**Liver sterols and oxysterols in human cirrhosis compared with normal liver**

Surgical liver biopsies diagnosed as cirrhosis, the end stage of chronic liver injury in which fibrous scar replaces much of the functional tissue, were compared with histologically normal liver. Cholesterol, its precursors and oxysterols were measured by targeted LC-MS/MS.

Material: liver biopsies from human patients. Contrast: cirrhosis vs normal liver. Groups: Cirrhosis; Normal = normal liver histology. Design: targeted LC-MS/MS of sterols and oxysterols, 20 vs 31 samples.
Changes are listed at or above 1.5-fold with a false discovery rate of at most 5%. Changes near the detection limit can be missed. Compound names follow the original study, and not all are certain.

Of 28 compounds compared, 2 were higher and 3 lower in “Cirrhosis” than in “Normal”.

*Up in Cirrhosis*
Cholestanol: 1.9×, 18/20 agree, q=8e-05; Desmosterol: 1.8×, 17/20 agree, q=0.003.

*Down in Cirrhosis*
14-Demethyl-14-dehydrolanosterol: 2.1×, 19/20 agree, q=0.0006; 7alpha-Hydroxy-3-oxo-4-cholestene: 2×, 15/20 agree, q=0.03; 22R-Hydroxycholesterol: 1.9×, 17/20 agree, q=0.03.

7alpha-Hydroxy-3-oxo-4-cholestene, an intermediate of bile acid synthesis, is lower in cirrhotic liver, in line with reduced bile acid production. Cholestanol and desmosterol are higher. Because scar tissue replaces hepatocytes in cirrhosis, part of any difference may reflect altered tissue composition.